# Tc00.1047053507089.270, Dihydrolipoyl dehydrogenase, Trypanosoma cruzi

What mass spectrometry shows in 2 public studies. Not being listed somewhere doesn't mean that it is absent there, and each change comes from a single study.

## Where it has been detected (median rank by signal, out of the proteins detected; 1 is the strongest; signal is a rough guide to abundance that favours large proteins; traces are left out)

  cultured cells | no. 180 of 1900 (1 study)
  cultured cells | no. 360 of 1900 (1 study)
  epimastigotes | no. 1000 of 7500 (1 study)